**DUF4361 domain-containing protein (BT_3790) in Bacteroides thetaiotaomicron**

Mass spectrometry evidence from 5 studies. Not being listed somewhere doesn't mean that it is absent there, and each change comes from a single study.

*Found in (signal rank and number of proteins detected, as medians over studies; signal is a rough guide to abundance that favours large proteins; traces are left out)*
* cultured cells: no. 1100 of 1800 (2 studies, 840 to 1400)

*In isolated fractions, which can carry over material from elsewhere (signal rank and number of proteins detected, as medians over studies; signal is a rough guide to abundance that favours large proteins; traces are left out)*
* cultured cells, outer membrane vesicles: no. 150 of 760 (1 study)
* cultured cells, membranes: no. 930 of 3200 (1 study)

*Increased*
* Bacteroides thetaiotaomicron VPI-5482 cultures in minimal medium; yeast protein vs glucose as sole carbon source: quantified only in Yeast protein (n=3)
* whole cells of Bacteroides thetaiotaomicron VPI-5482; rokA (glucokinase) deletion vs wild type: 2.8× (n=5)
* whole cells of Bacteroides thetaiotaomicron VPI-5482; rokA deletion in ppGpp0 background vs ppGpp0 alone: 3.6× (n=6)

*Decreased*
* Bacteroides thetaiotaomicron VPI-5482 cultures in minimal medium; egg-white protein vs yeast protein as sole carbon source: 31× (n=4)
* outer membrane vesicles from cultures of Bacteroides thetaiotaomicron VPI-5482; glucose-6-phosphate dehydrogenase (BT1221) deletion vs wild type: 10× (n=5)
* whole cells of Bacteroides thetaiotaomicron VPI-5482; BT1221 (G6PDH) deletion vs wild type: 4.2× (n=6)